Title: GSPT2, Tr-type G domain-containing protein in Gallus gallus [A0A1D5PYQ3]

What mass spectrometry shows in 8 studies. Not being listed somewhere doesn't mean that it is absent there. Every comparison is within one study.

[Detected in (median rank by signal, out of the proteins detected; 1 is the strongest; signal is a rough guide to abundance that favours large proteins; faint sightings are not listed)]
  bursa of Fabricius (Gallus gallus with Reticuloendotheliosis virus)  #270 of 5600 (1 study)
  midbrain  #380 of 5800 (1 study)
  liver  #510 of 5300 (1 study)
  chondrogenic micromass culture  #660 of 5900 (1 study)
  embryonic fibroblasts  #420 of 2300 (1 study)
  DT40 cells  #830 of 4100 (1 study)
  brain  #1100 of 6300 (1 study)

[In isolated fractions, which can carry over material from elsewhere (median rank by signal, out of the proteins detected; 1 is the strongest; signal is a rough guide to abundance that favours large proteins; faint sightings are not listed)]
  DT40 cells, chromatin  #1300 of 5700 (1 study)

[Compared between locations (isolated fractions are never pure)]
  migrasomes (collagen) vs cell body — Gallus gallus embryo cells — 1.4x lower (n=3)
  migrasomes (trypsin) vs cell body — Gallus gallus embryo cells — 1.5x lower (n=2)